## ATP binding cassette subfamily B member 1 (ABCB1) in Gallus gallus

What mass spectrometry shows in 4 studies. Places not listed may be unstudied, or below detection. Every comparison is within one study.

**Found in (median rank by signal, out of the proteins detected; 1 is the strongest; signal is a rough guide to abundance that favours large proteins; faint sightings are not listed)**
  liver  rank 1100 of 3300 (2 studies, 830 to 1300)
  bursa of Fabricius (Gallus gallus with Reticuloendotheliosis virus)  rank 2500 of 5600 (1 study)
  DT40 cells  rank 2700 of 4100 (1 study)